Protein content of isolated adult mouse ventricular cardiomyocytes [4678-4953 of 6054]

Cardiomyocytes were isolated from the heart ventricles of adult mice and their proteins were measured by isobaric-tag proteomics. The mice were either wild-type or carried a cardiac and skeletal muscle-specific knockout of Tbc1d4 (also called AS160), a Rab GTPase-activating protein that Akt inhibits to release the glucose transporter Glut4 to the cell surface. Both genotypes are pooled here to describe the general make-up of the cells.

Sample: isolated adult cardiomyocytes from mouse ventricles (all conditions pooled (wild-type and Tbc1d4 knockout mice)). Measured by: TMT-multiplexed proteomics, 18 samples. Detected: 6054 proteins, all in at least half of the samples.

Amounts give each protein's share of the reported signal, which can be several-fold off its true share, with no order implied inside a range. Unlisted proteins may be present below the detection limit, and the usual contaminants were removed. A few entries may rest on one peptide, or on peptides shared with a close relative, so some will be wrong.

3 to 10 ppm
gene	protein name
Abcb1b	ATP-dependent translocase ABCB1
Abcc10	ATP-binding cassette sub-family C member 10
Abi3	ABI gene family member 3
Anapc13	Anaphase-promoting complex subunit 13
Ankrd13a	Ankyrin repeat domain-containing protein 13A
Ankrd23	Ankyrin repeat domain-containing protein 23
Ap1g2	AP-1 complex subunit gamma-like 2
Apbb2	Amyloid beta precursor protein binding family B member 2
Aplnr	Apelin receptor
Arfip2	Arfaptin-2
Arhgap29	Rho GTPase-activating protein 29
Arhgap44	Rho GTPase-activating protein 44
Arl8a	ADP-ribosylation factor-like protein 8A
Asap2	Arf-GAP with SH3 domain, ANK repeat and PH domain-containing protein 2
Asb18	Ankyrin repeat and SOCS box protein 18
Ass1	Argininosuccinate synthase
Atg9a	Autophagy-related protein 9A
Atp6v1g1	V-type proton ATPase subunit G 1
Bcas2	Pre-mRNA-splicing factor SPF27
Bcl10	B-cell lymphoma/leukemia 10
Bet1l	BET1-like protein
Bloc1s4	Biogenesis of lysosome-related organelles complex 1 subunit 4
Bloc1s6	Biogenesis of lysosome-related organelles complex 1 subunit 6
Btrc	F-box/WD repeat-containing protein 1A
Bud23	18S rRNA (guanine-N(7))-methyltransferase
C1d	Nuclear nucleic acid-binding protein C1D
C9orf72	Guanine nucleotide exchange factor C9orf72 homolog
Cbfb	Core-binding factor subunit beta
Cbl	E3 ubiquitin-protein ligase CBL
Ccdc85c	Coiled-coil domain-containing protein 85C
Cd2bp2	CD2 antigen cytoplasmic tail-binding protein 2
Cdadc1	Cytidine and dCMP deaminase domain-containing protein 1
Cdc42ep1	Cdc42 effector protein 1
Cep85	Centrosomal protein of 85 kDa
Cfap70	Cilia- and flagella-associated protein 70
Cfap97	Cilia- and flagella-associated protein 97
Champ1	Chromosome alignment-maintaining phosphoprotein 1
Chchd1	Small ribosomal subunit protein mS37
Chd8	Chromodomain-helicase-DNA-binding protein 8
Cish	Cytokine-inducible SH2-containing protein
Clip4	CAP-Gly domain-containing linker protein 4
Cmss1	Protein CMSS1
Cnot9	CCR4-NOT transcription complex subunit 9
Cnpy3	Protein canopy homolog 3
Coro2b	Coronin-2B
Cpsf2	Cleavage and polyadenylation specificity factor subunit 2
Crlf3	Cytokine receptor-like factor 3
Cstf2	Cleavage stimulation factor subunit 2
Ctsz	Cathepsin Z
Cuedc1	CUE domain-containing protein 1
Cyct	Cytochrome c, testis-specific
Ddx56	Probable ATP-dependent RNA helicase DDX56
Dgat1	Diacylglycerol O-acyltransferase 1
Dgkh	Diacylglycerol kinase eta
Dido1	Death-inducer obliterator 1
Dlc1	Rho GTPase-activating protein 7
Dolk	Dolichol kinase
Dph3	Diphthamide biosynthesis protein 3
Dpm1	Dolichol-phosphate mannosyltransferase subunit 1
Dr1	Protein Dr1
Dsg4	Desmoglein-4
Dvl1	Segment polarity protein dishevelled homolog DVL-1
Dync1i1	Cytoplasmic dynein 1 intermediate chain 1
Elp3	Elongator complex protein 3
Emc6	ER membrane protein complex subunit 6
Emc9	ER membrane protein complex subunit 9
Emcn	Endomucin
Exosc6	Exosome complex component MTR3
Fam114a1	Protein Noxp20
Fam168a	Protein FAM168A
Fam220a	Protein FAM220A
Fam50a	Protein FAM50A
Fam76a	Protein FAM76A
Farp2	FERM, ARHGEF and pleckstrin domain-containing protein 2
Fhip1a	FHF complex subunit HOOK-interacting protein 1A
Fkbp10	Peptidyl-prolyl cis-trans isomerase FKBP10
Frmd8	FERM domain-containing protein 8
G6pc3	Glucose-6-phosphatase 3
Galnt1	Polypeptide N-acetylgalactosaminyltransferase 1
Galnt7	N-acetylgalactosaminyltransferase 7
Gar1	H/ACA ribonucleoprotein complex subunit 1
Gbp4	Guanylate-binding protein 4
Ghdc	GH3 domain-containing protein
Gimap1	GTPase IMAP family member 1
Gimap8	GTPase IMAP family member 8
Gon7	EKC/KEOPS complex subunit GON7
Gpatch1	G patch domain-containing protein 1
Gpatch11	G patch domain-containing protein 11
Gtf2f1	General transcription factor IIF subunit 1
Gtf3c6	General transcription factor 3C polypeptide 6
Habp2	Factor VII-activating protease
Hacd1	Very-long-chain (3R)-3-hydroxyacyl-CoA dehydratase 1
Herpud1	Homocysteine-responsive endoplasmic reticulum-resident ubiquitin-like domain member 1 protein
Ica1	Islet cell autoantigen 1
Icmt	Protein-S-isoprenylcysteine O-methyltransferase
Idua	Alpha-L-iduronidase
Ier3ip1	Immediate early response 3-interacting protein 1
Ighm	Immunoglobulin heavy constant mu
Impact	Protein IMPACT
Ints4	Integrator complex subunit 4
Irf2bp2	Interferon regulatory factor 2-binding protein 2
Itgb6	Integrin beta-6
Klhdc1	Kelch domain-containing protein 1
Klhl22	Kelch-like protein 22
Kxd1	KxDL motif-containing protein 1
Leng8	Leukocyte receptor cluster member 8 homolog
Lnx2	Ligand of Numb protein X 2
Lrrc14b	Leucine-rich repeat-containing protein 14B
Lsm3	U6 snRNA-associated Sm-like protein LSm3
Lsm5	U6 snRNA-associated Sm-like protein LSm5
Lyplal1	Lysophospholipase-like protein 1
Malt1	Mucosa-associated lymphoid tissue lymphoma translocation protein 1 homolog
Man2b2	Epididymis-specific alpha-mannosidase
Mast4	Microtubule-associated serine/threonine-protein kinase 4
Mblac2	Acyl-coenzyme A thioesterase MBLAC2
Mboat2	Membrane-bound glycerophospholipid O-acyltransferase 2
Mcm6	DNA replication licensing factor MCM6
Mfsd6	Major facilitator superfamily domain-containing protein 6
Mgrn1	E3 ubiquitin-protein ligase MGRN1
Mib1	E3 ubiquitin-protein ligase MIB1
Mid1ip1	Mid1-interacting protein 1
Mief2	Mitochondrial dynamics protein MID49
Mier1	Mesoderm induction early response protein 1
Mitf	Microphthalmia-associated transcription factor
Mknk1	MAP kinase-interacting serine/threonine-protein kinase 1
Mreg	Melanoregulin
Mrtfb	Myocardin-related transcription factor B
Myct1	Myc target protein 1
Mylk4	Myosin light chain kinase family member 4
Myo3a	Myosin-IIIa
Naa20	N-alpha-acetyltransferase 20
Naa30	N-alpha-acetyltransferase 30
Naa38	N-alpha-acetyltransferase 38, NatC auxiliary subunit
Napepld	N-acyl-phosphatidylethanolamine-hydrolyzing phospholipase D
Narf	Nuclear prelamin A recognition factor
Ncald	Neurocalcin-delta
Ncoa2	Nuclear receptor coactivator 2
Ndufa4l2	NADH dehydrogenase [ubiquinone] 1 alpha subcomplex subunit 4-like 2
Nelfcd	Negative elongation factor D
Nf1	Neurofibromin
Nfix	Nuclear factor 1 X-type
Nfx1	Transcriptional repressor NF-X1
Nfyb	Nuclear transcription factor Y subunit beta
Nfyc	Nuclear transcription factor Y subunit gamma
Nhlrc3	NHL repeat-containing protein 3
Nip7	60S ribosome subunit biogenesis protein NIP7 homolog
Nosip	Nitric oxide synthase-interacting protein
Nprl3	GATOR1 complex protein NPRL3
Nrm	Nurim
Ntaq1	Protein N-terminal glutamine amidohydrolase
Nudt18	8-oxo-dGDP phosphatase NUDT18
Nup37	Nucleoporin Nup37
Oard1	ADP-ribose glycohydrolase OARD1
Osbpl6	Oxysterol-binding protein-related protein 6
Otud1	OTU domain-containing protein 1
Pak6	Serine/threonine-protein kinase PAK 6
Pank1	Pantothenate kinase 1
Parp10	Protein mono-ADP-ribosyltransferase PARP10
Parp14	Protein mono-ADP-ribosyltransferase PARP14
Parp9	Protein mono-ADP-ribosyltransferase PARP9
Pcid2	PCI domain-containing protein 2
Pcmtd1	Protein-L-isoaspartate O-methyltransferase domain-containing protein 1
Pde7b	3',5'-cyclic-AMP phosphodiesterase 7B
Pes1	Pescadillo homolog
Pex7	Peroxisomal targeting signal 2 receptor
Pgap1	GPI inositol-deacylase
Phax	Phosphorylated adapter RNA export protein
Phf2	Lysine-specific demethylase PHF2
Phgdh	D-3-phosphoglycerate dehydrogenase
Plcd3	1-phosphatidylinositol 4,5-bisphosphate phosphodiesterase delta-3
Plcl2	Inactive phospholipase C-like protein 2
Plg	Plasminogen
Plod2	Procollagen-lysine,2-oxoglutarate 5-dioxygenase 2
Plxnb1	Plexin-B1
Poldip3	Polymerase delta-interacting protein 3
Pole3	DNA polymerase epsilon subunit 3
Polr2h	DNA-directed RNA polymerases I, II, and III subunit RPABC3
Polr2m	DNA-directed RNA polymerase II subunit GRINL1A
Pom121	Nuclear envelope pore membrane protein POM 121
Ppig	Peptidyl-prolyl cis-trans isomerase G
Ppil4	Peptidyl-prolyl cis-trans isomerase-like 4
Ppp2r5c	Serine/threonine-protein phosphatase 2A 56 kDa regulatory subunit gamma isoform
Ppp6r2	Serine/threonine-protein phosphatase 6 regulatory subunit 2
Prkag2	5'-AMP-activated protein kinase subunit gamma-2
Prmt9	Protein arginine N-methyltransferase 9
Psmf1	Proteasome inhibitor PI31 subunit
Psmg3	Proteasome assembly chaperone 3
Ptpra	Receptor-type tyrosine-protein phosphatase alpha
Pxdn	Peroxidasin homolog
Q3TQI7	Splicing factor C9orf78 homolog
Q3U595	Synaptic plasticity regulator PANTS
Q8R092	Protein C1orf43 homolog
Q922M7	Ashwin
Qrich1	Transcriptional regulator QRICH1
Qtrt1	Queuine tRNA-ribosyltransferase catalytic subunit 1
Rab20	Ras-related protein Rab-20
Rab30	Ras-related protein Rab-30
Rab33b	Ras-related protein Rab-33B
Rab8b	Ras-related protein Rab-8B
Raver1	Ribonucleoprotein PTB-binding 1
Rbbp5	Retinoblastoma-binding protein 5
Rbm4	RNA-binding protein 4
Retreg3	Reticulophagy regulator 3
Rfx1	MHC class II regulatory factor RFX1
Rgcc	Regulator of cell cycle RGCC
Rgl3	Ral guanine nucleotide dissociation stimulator-like 3
Riok3	Serine/threonine-protein kinase RIO3
Rmnd5a	E3 ubiquitin-protein ligase RMND5A
Rpp40	Ribonuclease P protein subunit p40
Rreb1	Ras-responsive element-binding protein 1
Rtl5	Retrotransposon Gag-like protein 5
Rybp	RING1 and YY1-binding protein
Saa1	Serum amyloid A-1 protein
Sap30bp	SAP30-binding protein
Scn4a	Sodium channel protein type 4 subunit alpha
Sec61a1	Protein transport protein Sec61 subunit alpha isoform 1
Sec61b	Protein transport protein Sec61 subunit beta
Selenof	Selenoprotein F
Selenoh	Selenoprotein H
Selenow	Selenoprotein W
Serf1	Small EDRK-rich factor 1
Serpina1d	Alpha-1-antitrypsin 1-4
Sfxn4	Sideroflexin-4
Sh3bp5l	SH3 domain-binding protein 5-like
Sidt2	SID1 transmembrane family member 2
Slc12a6	Solute carrier family 12 member 6
Slc25a25	Mitochondrial adenyl nucleotide antiporter SLC25A25
Slc2a8	Solute carrier family 2, facilitated glucose transporter member 8
Slc39a14	Metal cation symporter ZIP14
Smarcb1	SWI/SNF-related matrix-associated actin-dependent regulator of chromatin subfamily B member 1
Smg6	Telomerase-binding protein EST1A
Smg9	Nonsense-mediated mRNA decay factor SMG9
Snrpc	U1 small nuclear ribonucleoprotein C
Snx7	Sorting nexin-7
Srsf5	Serine/arginine-rich splicing factor 5
Syngr1	Synaptogyrin-1
Synrg	Synergin gamma
Syvn1	E3 ubiquitin-protein ligase synoviolin
Tab3	TGF-beta-activated kinase 1 and MAP3K7-binding protein 3
Taf10	Transcription initiation factor TFIID subunit 10
Tbc1d13	TBC1 domain family member 13
Tes	Testin
Tex264	Testis-expressed protein 264 homolog
Tgs1	Trimethylguanosine synthase
Tmed3	Transmembrane emp24 domain-containing protein 3
Tmed8	Protein TMED8
Tmem63a	Mechanosensitive cation channel TMEM63A
Tmtc3	Protein O-mannosyl-transferase TMTC3
Tpd52l1	Tumor protein D53
Tpk1	Thiamine pyrophosphokinase 1
Tra2a	Transformer-2 protein homolog alpha
Trim33	E3 ubiquitin-protein ligase TRIM33
Trim56	E3 ubiquitin-protein ligase TRIM56
Trit1	tRNA dimethylallyltransferase
Tspo	Translocator protein
Tulp4	Tubby-related protein 4
Ubap1	Ubiquitin-associated protein 1
Ube2b	Ubiquitin-conjugating enzyme E2 B
Ubr5	E3 ubiquitin-protein ligase UBR5
Unc45a	Protein unc-45 homolog A
Usp20	Ubiquitin carboxyl-terminal hydrolase 20
Utp14b	U3 small nucleolar RNA-associated protein 14 homolog B
Vps37a	Vacuolar protein sorting-associated protein 37A
Wdr18	WD repeat-containing protein 18
Wwp2	NEDD4-like E3 ubiquitin-protein ligase WWP2
Xpr1	Solute carrier family 53 member 1
Xrcc1	DNA repair protein XRCC1
Yipf5	Protein YIPF5
Ypel5	Protein yippee-like 5
Ythdf2	YTH domain-containing family protein 2
Zdhhc13	Palmitoyltransferase ZDHHC13
Zfand5	AN1-type zinc finger protein 5
Znf106	Zinc finger protein 106
Znf148	Zinc finger protein 148
Znf672	Zinc finger protein 672
Znf768	Zinc finger protein 768